## PFK2 – ATP-dependent 6-phosphofructokinase 2, Arabidopsis thaliana [Q9FIK0]

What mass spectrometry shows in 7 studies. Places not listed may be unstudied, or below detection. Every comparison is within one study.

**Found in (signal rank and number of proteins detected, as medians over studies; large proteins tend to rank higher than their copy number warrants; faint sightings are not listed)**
seed; #410 of 1400 (3 studies, 340 to 790)
dry seed; #820 of 2800 (1 study)

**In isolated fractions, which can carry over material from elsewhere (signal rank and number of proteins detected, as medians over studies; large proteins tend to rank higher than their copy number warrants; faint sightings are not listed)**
seed, polysomes; #380 of 5300 (1 study)
seed, monosomes; #600 of 6300 (1 study)

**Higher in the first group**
Cvi-0 vs Col-0, imbibed seeds, monosomal fraction, in seeds of Arabidopsis thaliana accession Cvi-0 vs seeds of Arabidopsis thaliana accession Col-0: 2x (n=3)
Cvi-0 vs Col-0, imbibed seeds, polysomal fraction, in seeds of Arabidopsis thaliana accession Cvi-0 vs seeds of Arabidopsis thaliana accession Col-0: 2.5x (n=3)
150 mM NaCl for 2 days vs untreated, in Col-0, in seedlings of Arabidopsis thaliana Col-0: quantified only in Col-0 salt (n=3)
nitrogen starvation vs control with nitrogen, in atg5 knockout, in Arabidopsis thaliana plants: 1.5x (n=4)
carbon starvation vs control with carbon, in atg7 knockout, in Arabidopsis thaliana plants: 1.6x (n=4)

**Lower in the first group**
48 h vs 26 h after imbibition, in seeds of Arabidopsis thaliana Col-0: 6.3x (n=3)
imbibed (48 h) vs freshly harvested seeds, polysomal fraction, in seeds of Arabidopsis thaliana accession Col-0: 3.1x (n=3)